== Acsl3 long-chain-fatty-acid--CoA ligase, Mesocricetus auratus ==

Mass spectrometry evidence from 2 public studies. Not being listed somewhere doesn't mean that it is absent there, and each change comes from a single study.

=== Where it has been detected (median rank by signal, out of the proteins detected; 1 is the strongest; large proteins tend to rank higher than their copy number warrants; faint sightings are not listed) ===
- BHK-21 cells; #230 of 7000 (1 study)
- inferior colliculus; #880 of 5000 (1 study)

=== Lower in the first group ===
- hamster BHK-21 fibroblast cells | 4 °C cold exposure vs 37 °C | 1.7× (n=4)